== Felis catus FABP5 (Fatty acid binding protein 5) [A0A5F5XIT1] ==

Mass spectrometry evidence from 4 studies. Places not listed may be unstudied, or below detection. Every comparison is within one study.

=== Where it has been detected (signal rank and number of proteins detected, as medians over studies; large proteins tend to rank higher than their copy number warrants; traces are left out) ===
- adipose tissue | no. 64 of 350 (1 study)
- heart | no. 110 of 530 (1 study)
- oocytes | no. 320 of 3200 (1 study)
- connective tissue | no. 370 of 1800 (1 study)
- skeletal muscle | no. 560 of 2100 (1 study)
- blood serum | no. 800 of 1600 (1 study)